Oryza sativa LOC_Os03g19930, Adenylosuccinate lyase

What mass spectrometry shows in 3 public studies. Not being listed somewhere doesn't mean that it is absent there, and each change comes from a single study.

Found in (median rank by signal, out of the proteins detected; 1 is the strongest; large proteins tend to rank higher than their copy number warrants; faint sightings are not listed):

leaf (Oryza sativa with Magnaporthe oryzae): #550 of 2300 (1 study)
shoot (Oryza sativa with Rhizoctonia solani): #1000 of 4300 (1 study)
anther: #870 of 1700 (1 study)
shoot: #1400 of 4300 (1 study)